== Felis catus GOLD domain-containing protein (TMED7) [A0ABI7Y1Z9] ==

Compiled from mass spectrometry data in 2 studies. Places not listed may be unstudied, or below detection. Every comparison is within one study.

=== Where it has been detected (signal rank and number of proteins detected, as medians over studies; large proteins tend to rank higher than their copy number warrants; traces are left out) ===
oocytes [#1100 of 3200 (1 study)]
renal cortex [#1100 of 2600 (1 study)]
renal medulla [#1300 of 2400 (1 study)]